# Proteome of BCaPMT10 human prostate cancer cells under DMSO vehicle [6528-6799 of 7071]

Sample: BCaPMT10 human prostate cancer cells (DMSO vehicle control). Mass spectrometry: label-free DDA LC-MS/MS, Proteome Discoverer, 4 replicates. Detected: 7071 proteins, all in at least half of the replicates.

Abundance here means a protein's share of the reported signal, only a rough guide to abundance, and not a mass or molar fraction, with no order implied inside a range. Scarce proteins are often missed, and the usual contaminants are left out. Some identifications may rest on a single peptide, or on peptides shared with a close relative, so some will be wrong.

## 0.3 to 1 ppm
• ACAD8, Isobutyryl-CoA dehydrogenase, mitochondrial [Q9UKU7]
• ACOT7L, Putative cytosolic acyl coenzyme A thioester hydrolase-like [Q6ZUV0]
• ACTR6, Actin-related protein 6 [Q9GZN1]
• AK6, Adenylate kinase isoenzyme 6 [Q9Y3D8]
• ANK3, Ankyrin-3 [Q12955]
• ANO9, Anoctamin-9 [A1A5B4]
• AP3B2, AP-3 complex subunit beta-2 [Q13367]
• APTX, Aprataxin [Q7Z2E3]
• ARPP21, cAMP-regulated phosphoprotein 21 [Q9UBL0]
• ASMTL, Probable bifunctional dTTP/UTP pyrophosphatase/methyltransferase protein [O95671]
• ASPSCR1, Tether containing UBX domain for GLUT4 [Q9BZE9]
• ATP11A, Phospholipid-transporting ATPase IH [P98196]
• ATP9A, Probable phospholipid-transporting ATPase IIA [O75110]
• ATRIP, ATR-interacting protein [Q8WXE1]
• BAG5, BAG family molecular chaperone regulator 5 [Q9UL15]
• BGN, Biglycan [P21810]
• BRWD3, Bromodomain and WD repeat-containing protein 3 [Q6RI45]
• BST1, ADP-ribosyl cyclase/cyclic ADP-ribose hydrolase 2 [Q10588]
• BTAF1, TATA-binding protein-associated factor 172 [O14981]
• C1orf174, UPF0688 protein C1orf174 [Q8IYL3]
• C22orf23, UPF0193 protein EVG1 [Q9BZE7]
• C5orf24, UPF0461 protein C5orf24 [Q7Z6I8]
• CAMKV, CaM kinase-like vesicle-associated protein [Q8NCB2]
• CASP2, Caspase-2 [P42575]
• CASP8AP2, CASP8-associated protein 2 [Q9UKL3]
• CBX8, Chromobox protein homolog 8 [Q9HC52]
• CC2D1A, Coiled-coil and C2 domain-containing protein 1A [Q6P1N0]
• CCDC168, Leucine-rich repeat transmembrane protein CCDC168 [Q8NDH2]
• CCDC38, Coiled-coil domain-containing protein 38 [Q502W7]
• CCNL1, Cyclin-L1 [Q9UK58]
• CDA, Cytidine deaminase [P32320]
• CDC34, Ubiquitin-conjugating enzyme E2 R1 [P49427]
• CDC42BPG, Serine/threonine-protein kinase MRCK gamma [Q6DT37]
• CDC42EP1, Cdc42 effector protein 1 [Q00587]
• CELSR1, Cadherin EGF LAG seven-pass G-type receptor 1 [Q9NYQ6]
• CENPF, Centromere protein F [P49454]
• CEP76, Centrosomal protein of 76 kDa [Q8TAP6]
• CFAP36, Cilia- and flagella-associated protein 36 [Q96G28]
• CFAP45, Cilia- and flagella-associated protein 45 [Q9UL16]
• CHML, Rab proteins geranylgeranyltransferase component A 2 [P26374]
• CIB1, Calcium and integrin-binding protein 1 [Q99828]
• CKMT2, Creatine kinase S-type, mitochondrial [P17540]
• CLCN4, H(+)/Cl(-) exchange transporter 4 [P51793]
• CNTROB, Centrobin [Q8N137]
• COL5A3, Collagen alpha-3(V) chain [P25940]
• COQ5, 2-methoxy-6-polyprenyl-1,4-benzoquinol methylase, mitochondrial [Q5HYK3]
• CPA6, Carboxypeptidase A6 [Q8N4T0]
• CRELD1, Protein disulfide isomerase CRELD1 [Q96HD1]
• CROCC, Rootletin [Q5TZA2]
• CROCCP3, Putative ciliary rootlet coiled-coil protein-like 2 protein [Q8IVE0]
• CTNND2, Catenin delta-2 [Q9UQB3]
• DCAKD, Dephospho-CoA kinase domain-containing protein [Q8WVC6]
• DCDC1, Doublecortin domain-containing protein 1 [M0R2J8]
• DDC, Aromatic-L-amino-acid decarboxylase [P20711]
• DDX60L, Probable ATP-dependent RNA helicase DDX60-like [Q5H9U9]
• DES, Desmin [P17661]
• DIRAS3, GTP-binding protein Di-Ras3 [O95661]
• DLGAP4, Disks large-associated protein 4 [Q9Y2H0]
• DMRT2, Doublesex- and mab-3-related transcription factor 2 [Q9Y5R5]
• DOHH, Deoxyhypusine hydroxylase [Q9BU89]
• DROSHA, Ribonuclease 3 [Q9NRR4]
• DSC2, Desmocollin-2 [Q02487]
• EFCAB14, EF-hand calcium-binding domain-containing protein 14 [O75071]
• EIF2B4, Translation initiation factor eIF2B subunit delta [Q9UI10]
• ELP2, Elongator complex protein 2 [Q6IA86]
• ENTPD3, Ectonucleoside triphosphate diphosphohydrolase 3 [O75355]
• ENTPD6, Ectonucleoside triphosphate diphosphohydrolase 6 [O75354]
• EP300, Histone acetyltransferase p300 [Q09472]
• EPS15L1, Epidermal growth factor receptor substrate 15-like 1 [Q9UBC2]
• EVL, Ena/VASP-like protein [Q9UI08]
• EXOC1, Exocyst complex component 1 [Q9NV70]
• FAM124B, Protein FAM124B [Q9H5Z6]
• FAM217B, Protein FAM217B [Q9NTX9]
• FAP, Prolyl endopeptidase FAP [Q12884]
• FBXO21, F-box only protein 21 [O94952]
• FBXO22, F-box only protein 22 [Q8NEZ5]
• FBXW8, F-box/WD repeat-containing protein 8 [Q8N3Y1]
• FDX2, Ferredoxin-2, mitochondrial [Q6P4F2]
• FGF6, Fibroblast growth factor 6 [P10767]
• FHOD3, FH1/FH2 domain-containing protein 3 [Q2V2M9]
• FMOD, Fibromodulin [Q06828]
• FOXM1, Forkhead box protein M1 [Q08050]
• GABRB3, Gamma-aminobutyric acid receptor subunit beta-3 [P28472]
• GAMT, Guanidinoacetate N-methyltransferase [Q14353]
• GATD1, Glutamine amidotransferase-like class 1 domain-containing protein 1 [Q8NB37]
• GEMIN2, Gem-associated protein 2 [O14893]
• GET1, Guided entry of tail-anchored proteins factor 1 [O00258]
• GMPR2, GMP reductase 2 [Q9P2T1]
• GNL3L, Guanine nucleotide-binding protein-like 3-like protein [Q9NVN8]
• GNPAT, Dihydroxyacetone phosphate acyltransferase [O15228]
• GPC4, Glypican-4 [O75487]
• GPC5, Glypican-5 [P78333]
• GPC6, Glypican-6 [Q9Y625]
• GSTM4, Glutathione S-transferase Mu 4 [Q03013]
• GSTT1, Glutathione S-transferase theta-1 [P30711]
• GSTT2, Glutathione S-transferase theta-2 [P0CG29]
• GSTT2B, Glutathione S-transferase theta-2B [P0CG30]
• GUCY1A1, Guanylate cyclase soluble subunit alpha-1 [Q02108]
• HAUS1, HAUS augmin-like complex subunit 1 [Q96CS2]
• HMX3, Homeobox protein HMX3 [A6NHT5]
• HNF1B, Hepatocyte nuclear factor 1-beta [P35680]
• HS6ST1, Heparan-sulfate 6-O-sulfotransferase 1 [O60243]
• IAH1, Isoamyl acetate-hydrolyzing esterase 1 homolog [Q2TAA2]
• ICE1, Little elongation complex subunit 1 [Q9Y2F5]
• IFIH1, Interferon-induced helicase C domain-containing protein 1 [Q9BYX4]
• IFT46, Intraflagellar transport protein 46 homolog [Q9NQC8]
• IFT81, Intraflagellar transport protein 81 homolog [Q8WYA0]
• IL27, Interleukin-27 subunit alpha [Q8NEV9]
• IL9R, Interleukin-9 receptor [Q01113]
• IPO13, Importin-13 [O94829]
• ITGB5, Integrin beta-5 [P18084]
• KANSL3, KAT8 regulatory NSL complex subunit 3 [Q9P2N6]
• KIF20A, Kinesin-like protein KIF20A [O95235]
• LATS2, Serine/threonine-protein kinase LATS2 [Q9NRM7]
• LDHC, L-lactate dehydrogenase C chain [P07864]
• LENG9, Leukocyte receptor cluster member 9 [Q96B70]
• LINC00299, Putative uncharacterized protein encoded by LINC00299 [Q6ZSB3]
• LPL, Lipoprotein lipase [P06858]
• LPP, Lipoma-preferred partner [Q93052]
• LRRFIP2, Leucine-rich repeat flightless-interacting protein 2 [Q9Y608]
• MAP3K20, Mitogen-activated protein kinase kinase kinase 20 [Q9NYL2]
• MARK1, Serine/threonine-protein kinase MARK1 [Q9P0L2]
• MARK4, MAP/microtubule affinity-regulating kinase 4 [Q96L34]
• MARVELD2, MARVEL domain-containing protein 2 [Q8N4S9]
• MEAF6, Chromatin modification-related protein MEAF6 [Q9HAF1]
• MED27, Mediator of RNA polymerase II transcription subunit 27 [Q6P2C8]
• MLLT1, Protein ENL [Q03111]
• MLLT10, Protein AF-10 [P55197]
• MME, Neprilysin [P08473]
• MMP13, Collagenase 3 [P45452]
• MORN3, MORN repeat-containing protein 3 [Q6PF18]
• MOSPD1, Motile sperm domain-containing protein 1 [Q9UJG1]
• MOSPD2, Motile sperm domain-containing protein 2 [Q8NHP6]
• MPLKIP, M-phase-specific PLK1-interacting protein [Q8TAP9]
• MROH7, Maestro heat-like repeat-containing protein family member 7 [Q68CQ1]
• MRPS33, Small ribosomal subunit protein mS33 [Q9Y291]
• MSTO1, Protein misato homolog 1 [Q9BUK6]
• MTF2, Metal-response element-binding transcription factor 2 [Q9Y483]
• MTG2, Mitochondrial ribosome-associated GTPase 2 [Q9H4K7]
• MUC5AC, Mucin-5AC [P98088]
• MYO18A, Unconventional myosin-XVIIIa [Q92614]
• MYOZ1, Myozenin-1 [Q9NP98]
• NAGLU, Alpha-N-acetylglucosaminidase [P54802]
• NBEAL2, Neurobeachin-like protein 2 [Q6ZNJ1]
• NBPF11, NBPF family member NBPF11 [Q86T75]
• NCAPH2, Condensin-2 complex subunit H2 [Q6IBW4]
• NCK1, SH2/SH3 adapter protein NCK1 [P16333]
• NCS1, Neuronal calcium sensor 1 [P62166]
• NDUFAF6, NADH dehydrogenase (ubiquinone) complex I, assembly factor 6 [Q330K2]
• NEDD4L, E3 ubiquitin-protein ligase NEDD4-like [Q96PU5]
• NEK7, Serine/threonine-protein kinase Nek7 [Q8TDX7]
• NIPA2, Magnesium transporter NIPA2 [Q8N8Q9]
• NMNAT1, Nicotinamide/nicotinic acid mononucleotide adenylyltransferase 1 [Q9HAN9]
• NOD2, Nucleotide-binding oligomerization domain-containing protein 2 [Q9HC29]
• NOL4, Nucleolar protein 4 [O94818]
• NPTXR, Neuronal pentraxin receptor [O95502]
• NPW, Neuropeptide W [Q8N729]
• NTNG1, Netrin-G1 [Q9Y2I2]
• NUBP1, Cytosolic Fe-S cluster assembly factor NUBP1 [P53384]
• NXPE2, NXPE family member 2 [Q96DL1]
• OR4K3, Olfactory receptor 4K3 [Q96R72]
• OR6Y1, Olfactory receptor 6Y1 [Q8NGX8]
• OSBPL11, Oxysterol-binding protein-related protein 11 [Q9BXB4]
• PASD1, Circadian clock protein PASD1 [Q8IV76]
• PCDHB6, Protocadherin beta-6 [Q9Y5E3]
• PDGFB, Platelet-derived growth factor subunit B [P01127]
• PDGFC, Platelet-derived growth factor C [Q9NRA1]
• PGBD5, PiggyBac transposable element-derived protein 5 [Q8N414]
• PIGO, GPI ethanolamine phosphate transferase 3, catalytic subunit [Q8TEQ8]
• PLA2G4D, Cytosolic phospholipase A2 delta [Q86XP0]
• PLEKHM3, Pleckstrin homology domain-containing family M member 3 [Q6ZWE6]
• PLK1, Serine/threonine-protein kinase PLK1 [P53350]
• PLPP1, Phospholipid phosphatase 1 [O14494]
• POF1B, Protein POF1B [Q8WVV4]
• POLG2, DNA polymerase subunit gamma-2 [Q9UHN1]
• POMP, Proteasome maturation protein [Q9Y244]
• POTEJ, POTE ankyrin domain family member J [P0CG39]
• PPP1R2B, Protein phosphatase inhibitor 2 family member B [Q6NXS1]
• PPP1R36, Protein phosphatase 1 regulatory subunit 36 [Q96LQ0]
• PRCC, Proline-rich protein PRCC [Q92733]
• PRKAG3, 5'-AMP-activated protein kinase subunit gamma-3 [Q9UGI9]
• PTDSS2, Phosphatidylserine synthase 2 [Q9BVG9]
• PTPRS, Receptor-type tyrosine-protein phosphatase S [Q13332]
• QNG1, Queuosine 5'-phosphate N-glycosylase/hydrolase [Q5T6V5]
• RAB9A, Ras-related protein Rab-9A [P51151]
• RABEPK, Rab9 effector protein with kelch motifs [Q7Z6M1]
• RABGGTA, Geranylgeranyl transferase type-2 subunit alpha [Q92696]
• RARS2, Probable arginine--tRNA ligase, mitochondrial [Q5T160]
• RBBP9, Serine hydrolase RBBP9 [O75884]
• RBCK1, RanBP-type and C3HC4-type zinc finger-containing protein 1 [Q9BYM8]
• RBKS, Ribokinase [Q9H477]
• RFPL1, Ret finger protein-like 1 [O75677]
• RGN, Regucalcin [Q15493]
• RIPOR1, Rho family-interacting cell polarization regulator 1 [Q6ZS17]
• RNF157, E3 ubiquitin ligase RNF157 [Q96PX1]
• RNF220, E3 ubiquitin-protein ligase RNF220 [Q5VTB9]
• RNF25, E3 ubiquitin-protein ligase RNF25 [Q96BH1]
• RPEL1, Ribulose-phosphate 3-epimerase-like protein 1 [Q2QD12]
• RPS6KA6, Ribosomal protein S6 kinase alpha-6 [Q9UK32]
• RPS6KB1, Ribosomal protein S6 kinase beta-1 [P23443]
• RTF2, Replication termination factor 2 [Q9BY42]
• RUFY3, Protein RUFY3 [Q7L099]
• RXFP3, Relaxin-3 receptor 1 [Q9NSD7]
• RYBP, RING1 and YY1-binding protein [Q8N488]
• SAP130, Histone deacetylase complex subunit SAP130 [Q9H0E3]
• SAXO5, Stabilizer of axonemal microtubules 5 [Q8NA69]
• SCN4B, Sodium channel regulatory subunit beta-4 [Q8IWT1]
• SCUBE3, Signal peptide, CUB and EGF-like domain-containing protein 3 [Q8IX30]
• SEMA3E, Semaphorin-3E [O15041]
• SEZ6L2, Seizure 6-like protein 2 [Q6UXD5]
• SGTB, Small glutamine-rich tetratricopeptide repeat-containing protein beta [Q96EQ0]
• SHCBP1, SHC SH2 domain-binding protein 1 [Q8NEM2]
• SHISA5, Protein shisa-5 [Q8N114]
• SIN3B, Paired amphipathic helix protein Sin3b [O75182]
• SLC30A9, Proton-coupled zinc antiporter SLC30A9, mitochondrial [Q6PML9]
• SLC35E3, Solute carrier family 35 member E3 [Q7Z769]
• SLC3A1, Amino acid transporter heavy chain SLC3A1 [Q07837]
• SLCO1B3, Solute carrier organic anion transporter family member 1B3 [Q9NPD5]
• SMAD9, Mothers against decapentaplegic homolog 9 [O15198]
• SMCO4, Single-pass membrane and coiled-coil domain-containing protein 4 [Q9NRQ5]
• SMG8, Nonsense-mediated mRNA decay factor SMG8 [Q8ND04]
• SMYD3, Histone-lysine N-methyltransferase SMYD3 [Q9H7B4]
• SOX15, Transcription factor SOX-15 [O60248]
• SOX17, Transcription factor SOX-17 [Q9H6I2]
• SPACA3, Sperm acrosome membrane-associated protein 3 [Q8IXA5]
• SPATA22, Spermatogenesis-associated protein 22 [Q8NHS9]
• SPEN, Msx2-interacting protein [Q96T58]
• SPOCK3, Testican-3 [Q9BQ16]
• SRR, Serine racemase [Q9GZT4]
• STING1, Stimulator of interferon genes protein [Q86WV6]
• SYF2, Pre-mRNA-splicing factor SYF2 [O95926]
• TFDP1, Transcription factor Dp-1 [Q14186]
• TGFB2, Transforming growth factor beta-2 proprotein [P61812]
• TGFBR2, TGF-beta receptor type-2 [P37173]
• TIGD7, Tigger transposable element-derived protein 7 [Q6NT04]
• TMEM87B, Transmembrane protein 87B [Q96K49]
• TMPRSS13, Transmembrane protease serine 13 [Q9BYE2]
• TNFAIP8, Tumor necrosis factor alpha-induced protein 8 [O95379]
• TNPO2, Transportin-2 [O14787]
• TOM1L2, TOM1-like protein 2 [Q6ZVM7]
• TPRKB, EKC/KEOPS complex subunit TPRKB [Q9Y3C4]
• TRAPPC6B, Trafficking protein particle complex subunit 6B [Q86SZ2]
• TRAV13-2, T cell receptor alpha variable 13-2 [A0A0B4J235]
• TRIM5, Tripartite motif-containing protein 5 [Q9C035]
• TSC22D4, TSC22 domain family protein 4 [Q9Y3Q8]
• TSEN2, tRNA-splicing endonuclease subunit Sen2 [Q8NCE0]
• TUBA8, Tubulin alpha-8 chain [Q9NY65]
• TUBAL3, Tubulin alpha chain-like 3 [A6NHL2]
• TYSND1, Peroxisomal leader peptide-processing protease [Q2T9J0]
• UBR3, E3 ubiquitin-protein ligase UBR3 [Q6ZT12]
• UBTFL1, Upstream-binding factor 1-like protein 1 [P0CB47]
• UIMC1, BRCA1-A complex subunit RAP80 [Q96RL1]
• ULK3, Serine/threonine-protein kinase ULK3 [Q6PHR2]
• UNC13D, Protein unc-13 homolog D [Q70J99]
• URM1, Ubiquitin-related modifier 1 [Q9BTM9]
• USP29, Ubiquitin carboxyl-terminal hydrolase 29 [Q9HBJ7]
• USP8, Ubiquitin carboxyl-terminal hydrolase 8 [P40818]
• VPS50, Syndetin [Q96JG6]
• VWA3B, von Willebrand factor A domain-containing protein 3B [Q502W6]
• WASHC3, WASH complex subunit 3 [Q9Y3C0]
• WASHC4, WASH complex subunit 4 [Q2M389]
• XIAP, E3 ubiquitin-protein ligase XIAP [P98170]
• XRN1, 5'-3' exoribonuclease 1 [Q8IZH2]
• YAF2, YY1-associated factor 2 [Q8IY57]
• YTHDC2, 3'-5' RNA helicase YTHDC2 [Q9H6S0]
• ZHX1, Zinc fingers and homeoboxes protein 1 [Q9UKY1]
• ZMYM6, Zinc finger MYM-type protein 6 [O95789]
• ZNF583, Zinc finger protein 583 [Q96ND8]
• ZNF670, Zinc finger protein 670 [Q9BS34]
• ZNF721, Zinc finger protein 721 [Q8TF20]
• ZNF787, Zinc finger protein 787 [Q6DD87]
• ZXDB, Zinc finger X-linked protein ZXDB [P98169]